MTA1 (Metastasis-associated protein MTA1) in Homo sapiens [Q13330] (entries 1 to 236 of 710)

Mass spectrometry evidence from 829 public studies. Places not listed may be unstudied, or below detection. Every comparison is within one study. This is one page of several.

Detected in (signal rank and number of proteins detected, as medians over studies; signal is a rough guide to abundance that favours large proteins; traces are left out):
D283 Med cells: no. 370 of 9600 (1 study)
T2 cells: no. 430 of 4700 (1 study)
TIG-3 cells: no. 520 of 6700 (1 study)
iPSC-derived neuronal cells: no. 580 of 7600 (1 study)
MAST109 cells: no. 640 of 8700 (1 study)
KCNR cells: no. 660 of 8700 (1 study)
Mast97 cells: no. 700 of 8700 (1 study)
embryoid bodies: no. 660 of 7200 (1 study)
NALM-6 cells: no. 700 of 8100 (1 study)
Flp-In T-REx 293 cells: no. 790 of 8300 (1 study)
embryonic stem cells: no. 740 of 7100 (6 studies, 220 to 1500)
hESC-derived organoids: no. 740 of 7200 (1 study)
KBM-7 cells: no. 800 of 7500 (1 study)
iPSC-derived neural cells: no. 870 of 8300 (1 study)
SEM cells: no. 930 of 8100 (1 study)
HEK293T cells (Homo sapiens with Severe acute respiratory syndrome coronavirus 2): no. 760 of 5200 (1 study)
RH36 cells: no. 690 of 4300 (1 study)
HLE-B3 cells: no. 720 of 4600 (1 study)
OCI-Ly1 cells: no. 950 of 7900 (1 study)
H9 embryonic stem cells: no. 780 of 4600 (1 study)
T-ALL cells: no. 1000 of 7500 (1 study)
PeTa cells: no. 710 of 3700 (1 study)
medulloblastoma: no. 1000 of 7700 (2 studies, 970 to 1100)
cancer cell lines: no. 990 of 6900 (2 studies, 530 to 1400)
1321N1 cells: no. 1200 of 11000 (1 study)
neural stem cells: no. 1100 of 8400 (2 studies, 1000 to 1200)
SNU-C5 cells (Homo sapiens with Escherichia coli): no. 1200 of 9100 (1 study)
medulloblastoma tumor: no. 1100 of 8300 (1 study)
Merkel cell carcinoma xenograft tumor (Homo sapiens with Mus musculus): no. 1300 of 11000 (1 study)
LGG275 astrocytoma cells: no. 940 of 5300 (1 study)
MOLT-4 cells: no. 960 of 5600 (2 studies, 770 to 1200)
HMy2.C1R cells: no. 1100 of 7700 (1 study)
Hep3B2.1-7 cells: no. 1100 of 6600 (1 study)
SNU-C5 cells: no. 1200 of 8000 (1 study)
TEX cells: no. 1100 of 6800 (1 study)
intrahepatic cholangiocarcinoma cell lines: no. 700 of 2700 (1 study)
COR-L24 cells: no. 1300 of 8500 (1 study)
cerebral organoids: no. 980 of 5100 (8 studies, middle half 780 to 1300)
CD34+ hematopoietic stem/progenitor cells: no. 1200 of 7000 (1 study)
dermal microvascular endothelial cells: no. 1100 of 6700 (2 studies, 800 to 1500)
WaGa cells (Homo sapiens with Merkel cell polyomavirus): no. 910 of 4200 (1 study)
neural progenitor cells: no. 1200 of 6500 (4 studies, 860 to 1500)
HFFF-TERT fibroblasts (Homo sapiens with human cytomegalovirus): no. 1100 of 5800 (1 study)
T-REx-293 cells: no. 1200 of 7100 (2 studies, 830 to 1600)
KM12 cells: no. 1100 of 5500 (2 studies, 1000 to 1100)
cortical plate: no. 750 of 2600 (1 study)
BT-549 cells: no. 1300 of 7000 (3 studies, 1100 to 2500)
mammary xenograft tumor (Homo sapiens with Mus musculus): no. 1400 of 8100 (1 study)
HSMM-C3 cells: no. 980 of 4100 (1 study)
SU.86.86 cells: no. 1400 of 7900 (1 study)
giant cell tumor of bone cells: no. 1300 of 7000 (1 study)
anterior lens capsule: no. 1100 of 5500 (1 study)
colorectal cancer organoids: no. 1200 of 6300 (2 studies, 940 to 1500)
osteosarcoma cells: no. 1300 of 7100 (1 study)
ventricular zone: no. 800 of 2600 (1 study)
KYSE-270 cells: no. 1400 of 8300 (1 study)
cultured breast cell line: no. 1300 of 6900 (1 study)
A549 cells (Homo sapiens with Simian adenovirus Y25 with Severe acute respiratory syndrome coronavirus 2): no. 1300 of 6400 (1 study)
MKL-1 cells (Homo sapiens with Merkel cell polyomavirus): no. 1000 of 3900 (1 study)
iPSC-derived cardioids: no. 1100 of 4600 (1 study)
N/TERT-1 keratinocytes: no. 1300 of 6900 (1 study)
MCF7 and T47D cells: no. 1400 of 7400 (1 study)
SK-N-BE(2) cells (Homo sapiens with Human alphaherpesvirus 3): no. 1200 of 5600 (1 study)
PSN1 cells: no. 1600 of 8900 (1 study)
GSC456 glioblastoma stem cells: no. 1400 of 7000 (1 study)
induced pluripotent stem cells: no. 1400 of 7200 (19 studies, middle half 1300 to 1700)
fibroblasts (Homo sapiens with Human betaherpesvirus 5): no. 1400 of 6900 (1 study)
HAP1 cells: no. 1400 of 7000 (11 studies, middle half 1100 to 1800)
HEK293 Flp-In cells: no. 1600 of 8400 (1 study)
DKFZ-BT66 cells: no. 1300 of 5700 (1 study)
Expi293F cells: no. 1000 of 3400 (1 study)
tumor: no. 1400 of 6200 (1 study)
brainstem organoids: no. 950 of 3000 (1 study)
iPSC-derived cardiac cells: no. 1400 of 6800 (1 study)
Ewing sarcoma xenograft tumors (Homo sapiens with Mus musculus): no. 1300 of 5600 (1 study)
Huh7 cells (Homo sapiens with MERS coronavirus): no. 1400 of 6900 (1 study)
MIA PaCa-2 cells: no. 1400 of 6100 (8 studies, middle half 1300 to 2000)
HaCaT cells (Homo sapiens with Human alphaherpesvirus 1): no. 1300 of 5800 (1 study)
MD55A3 cells: no. 1500 of 7700 (1 study)
stem cell-derived cerebral organoids: no. 1300 of 5600 (1 study)
THP-1 macrophages (Homo sapiens with Vaccinia virus): no. 1500 of 7200 (1 study)
MO3.13 cells: no. 880 of 2400 (2 studies, 530 to 1200)
SK-N-BE(2) cells: no. 1500 of 6600 (2 studies, 990 to 1900)
SH-SY5Y cells: no. 1500 of 7300 (14 studies, middle half 690 to 2200)
SNU-423 cells: no. 1500 of 6600 (1 study)
NB1 cells: no. 1700 of 8300 (2 studies, 1000 to 2300)
LS180 cells: no. 1900 of 11000 (1 study)
Flp-In 293 cells: no. 1600 of 7700 (1 study)
cervical squamous cell carcinoma cells: no. 1500 of 6300 (1 study)
1411H cells: no. 840 of 2100 (1 study)
cortical organoids: no. 1300 of 4900 (4 studies, 870 to 2000)
NCI-H660 cells: no. 1800 of 9500 (1 study)
fibroblasts (Homo sapiens with Murine respirovirus): no. 1600 of 7300 (1 study)
A673 cells: no. 1400 of 5900 (2 studies, 960 to 1900)
patient-derived tumoroids: no. 1500 of 6600 (1 study)
neurons: no. 1400 of 5800 (1 study)
Kasumi-1 cells: no. 1300 of 4500 (3 studies, 620 to 1800)
SF188 cells: no. 980 of 2800 (1 study)
iPSC-derived astrocytes: no. 1500 of 6800 (4 studies, 1200 to 3600)
JJN-3 cells: no. 1700 of 8400 (1 study)
NT2-D1 cells: no. 1300 of 4800 (1 study)
lentoid bodies: no. 1800 of 8700 (1 study)
HCT116 cells: no. 1500 of 5700 (29 studies, middle half 1200 to 1900)
RD cells (Homo sapiens with Enterovirus A71): no. 980 of 2600 (1 study)
HEK293T cells: no. 1400 of 5600 (39 studies, middle half 1200 to 1900)
double-positive cells: no. 1500 of 5800 (1 study)
induced neurons: no. 1600 of 6700 (4 studies, 250 to 2200)
LNCaP AI cells: no. 1600 of 6700 (1 study)
OVCAR-8 cells: no. 1600 of 6300 (2 studies, 1200 to 1900)
KG-1a cells: no. 1500 of 6000 (1 study)
C-28/I2 cells: no. 1200 of 3800 (1 study)
CD4+ T cells: no. 1700 of 7700 (2 studies, 670 to 2800)
iPSC-derived cortical neurons: no. 1500 of 5500 (2 studies, 1100 to 1800)
VCaP cells: no. 1600 of 6300 (2 studies, 1100 to 2000)
fibroblasts: no. 1700 of 7300 (3 studies, 1600 to 1700)
MRC-5 cells (Homo sapiens with Simian adenovirus Y25 with Severe acute respiratory syndrome coronavirus 2): no. 1500 of 5900 (1 study)
BE(2)-C cells: no. 1500 of 5400 (2 studies, 1200 to 1700)
colon cancer cells: no. 1600 of 6100 (1 study)
PEER cells: no. 1200 of 3400 (1 study)
BT-474 cells: no. 1500 of 5800 (4 studies, 1000 to 3300)
PNT1A cells: no. 1500 of 5300 (1 study)
SW1463 cells: no. 1900 of 8600 (1 study)
PEO1 cells: no. 1600 of 6300 (1 study)
PC-3 and PC-3M cells: no. 1000 of 2600 (1 study)
urothelial cells (Homo sapiens with BK polyomavirus): no. 1800 of 7500 (1 study)
urothelial cells: no. 1800 of 7500 (1 study)
neuroblastoma cells: no. 1100 of 2700 (2 studies, 840 to 1300)
LNCaP cells: no. 1600 of 6000 (7 studies, 1300 to 4500)
ALL-SIL cells: no. 1200 of 3300 (1 study)
skin tumor: no. 1700 of 6500 (1 study)
LM2 cells: no. 1800 of 7400 (1 study)
HD-MB03 cells: no. 1400 of 4300 (2 studies, 1200 to 1500)
HMC3 cells: no. 1900 of 8100 (2 studies, 1600 to 2200)
CHLA-266 cells: no. 1100 of 2700 (1 study)
1BR3-hTERT cells: no. 1800 of 7400 (1 study)
iPSC-derived retinal pigment epithelium: no. 1800 of 7600 (1 study)
MEL202 R625G-DEG cells: no. 1900 of 7900 (1 study)
Jurkat cells: no. 1700 of 6200 (15 studies, middle half 1200 to 2100)
diffuse intrinsic pontine glioma cells: no. 1100 of 2600 (1 study)
SUIT-2.028 cells: no. 900 of 1700 (1 study)
glioma stem cells: no. 1800 of 7000 (3 studies, 1400 to 7000)
KM12L4a cells: no. 1600 of 5600 (1 study)
RD cells: no. 1900 of 7700 (2 studies, 670 to 3100)
testis: no. 1600 of 5700 (1 study)
HCT-15 cells: no. 1600 of 5400 (1 study)
MCF-7 cells: no. 1700 of 5900 (23 studies, middle half 1300 to 2100)
iPSC-derived astrocytes (Homo sapiens with JC polyomavirus): no. 1900 of 7600 (1 study)
HEK293 cells: no. 1700 of 6000 (43 studies, middle half 1200 to 2100)
AML cells: no. 1700 of 5800 (4 studies, 970 to 3600)
OECM-1 cells: no. 1800 of 6700 (1 study)
SK-MEL-239 cells: no. 1500 of 4700 (1 study)
gastric cancer cell lines: no. 1900 of 7500 (1 study)
SW480 cells: no. 1900 of 6900 (7 studies, 1300 to 3400)
glioblastoma stem cells: no. 1100 of 2500 (1 study)
DAOY cells: no. 1700 of 5900 (2 studies, 940 to 2500)
RKO cells: no. 1700 of 5900 (7 studies, 1500 to 2900)
KARPAS-45 cells: no. 1300 of 3400 (1 study)
peripheral blood leukocytes: no. 1400 of 4100 (1 study)
Hs 578T cells: no. 1700 of 5600 (2 studies, 1400 to 2000)
SiHa cells (Homo sapiens with Human papillomavirus type 16): no. 1400 of 3900 (1 study)
dentate gyrus: no. 1600 of 4900 (1 study)
HL-60 cells: no. 1700 of 5700 (3 studies, 1200 to 2000)
MDA-MB-231-LM2 cells: no. 1700 of 5600 (1 study)
DKFZ-BT40 cells: no. 1700 of 5600 (1 study)
iPSC-derived neurons: no. 1900 of 6800 (6 studies, 1100 to 3100)
MCF7-TR cells: no. 1300 of 3100 (1 study)
MRC-5 cells: no. 1600 of 4700 (2 studies, 1500 to 1700)
peripheral blood leukemia cells: no. 1800 of 5600 (3 studies, 1300 to 1900)
SW1990 cells: no. 2000 of 7000 (1 study)
MEG-01 cells: no. 2000 of 7300 (2 studies, 1800 to 2200)
differentiated neural progenitor cells: no. 1900 of 5900 (1 study)
pluripotent stem cell-derived neurons: no. 1500 of 4100 (1 study)
acute myeloid leukemia cells: no. 1600 of 4300 (1 study)
mobilized peripheral blood CD34+ cells: no. 2200 of 8300 (1 study)
SK-N-BE(2)-C cells: no. 1700 of 4700 (1 study)
AMO-1 cells: no. 1800 of 5300 (1 study)
MCF10A cells: no. 2100 of 7200 (5 studies, 1700 to 4600)
LP-1 cells: no. 2200 of 8100 (1 study)
JeKo-1 cells: no. 1800 of 5500 (1 study)
limbal epithelial stem cells: no. 1600 of 4100 (1 study)
OV231 cells: no. 2100 of 7200 (1 study)
CD34+ bone marrow cells: no. 1600 of 4100 (1 study)
293T cells (Homo sapiens with Severe acute respiratory syndrome coronavirus 2): no. 2100 of 7600 (1 study)
HK-2 cells (Homo sapiens with Severe acute respiratory syndrome coronavirus 2): no. 1600 of 4300 (1 study)
LOUCY cells: no. 1500 of 3600 (1 study)
BT-20 cells: no. 2200 of 8100 (1 study)
renal proximal tubular epithelial cells: no. 2100 of 7500 (1 study)
SCC13 cells: no. 1600 of 4400 (1 study)
BT40 cells: no. 1700 of 4600 (1 study)
Calu-3 cells (Homo sapiens with Severe acute respiratory syndrome coronavirus 2): no. 2100 of 7400 (4 studies, 1700 to 4000)
iPS cells: no. 1500 of 3800 (4 studies, 590 to 2400)
TT cells: no. 2300 of 8100 (1 study)
OVCAR-3 cells: no. 2300 of 8700 (2 studies, 1600 to 3100)
A1847 cells: no. 1700 of 4400 (1 study)
renal proximal tubular epithelial cells (Homo sapiens with BK polyomavirus): no. 2200 of 7500 (1 study)
NCI-H929 cells: no. 2300 of 8500 (1 study)
peripheral blood AML blasts: no. 1900 of 5500 (1 study)
QBI-293 cells: no. 2100 of 7000 (1 study)
P12-ICHIKAWA cells: no. 1500 of 3300 (1 study)
LUHMES cells: no. 1800 of 4700 (2 studies, 1600 to 1900)
CCRF-CEM cells: no. 1500 of 3600 (1 study)
urothelial tumoroids: no. 1600 of 3800 (1 study)
mesangial cells: no. 2100 of 6800 (1 study)
lung: no. 2500 of 9800 (2 studies, 1800 to 3300)
midbrain organoids: no. 2000 of 6300 (1 study)
brain organoids (Homo sapiens with Oropouche virus): no. 1900 of 5200 (1 study)
hTERT RPE-1 cells: no. 2300 of 7800 (2 studies, 2100 to 2500)
prostate cancer cells: no. 2400 of 8400 (2 studies, 2100 to 2600)
ME-1 cells: no. 2000 of 5800 (1 study)
HFFF-TERT fibroblasts (Homo sapiens with Human betaherpesvirus 5): no. 2200 of 7000 (2 studies, 2000 to 2300)
luminal progenitor cells: no. 2000 of 5800 (1 study)
HBLAK cells: no. 1300 of 2400 (1 study)
iPSC-derived dopaminergic neurons: no. 2400 of 8800 (1 study)
foreskin fibroblasts: no. 2200 of 7200 (1 study)
MOLT-16 cells: no. 1500 of 3400 (1 study)
OCI-AML2 cells: no. 1900 of 5200 (2 studies, 1500 to 2300)
ARPE-19 cells: no. 2400 of 8300 (1 study)
iPSC-derived midbrain progenitor cells: no. 2200 of 6700 (1 study)
ovarian clear cell carcinoma cells: no. 2100 of 6100 (1 study)
HPAC cells: no. 2100 of 6100 (1 study)
Ishikawa cells: no. 1900 of 5400 (2 studies, 1200 to 2600)
articular chondrocytes: no. 2200 of 7200 (1 study)
EOL-1 cells: no. 2000 of 5900 (1 study)
SET-2 cells: no. 2000 of 5900 (1 study)
thymus: no. 1500 of 3100 (1 study)
GP2d cells: no. 2100 of 6200 (1 study)
Mono-Mac-6 cells: no. 2100 of 6000 (1 study)
A2780 cells: no. 2300 of 7300 (3 studies, 2000 to 2600)
cholangiocytes: no. 2300 of 7500 (1 study)
neural stem cell spheroids: no. 1400 of 2600 (1 study)
C1R cells: no. 1300 of 2200 (1 study)
iPSC-derived podocytes: no. 1600 of 3400 (1 study)
SK-BR-3 cells: no. 2000 of 5600 (1 study)
osteoblasts: no. 2300 of 7100 (1 study)
pancreatic neuroendocrine neoplasm: no. 2300 of 7000 (1 study)
Ramos cells: no. 1800 of 4500 (5 studies, 1800 to 2300)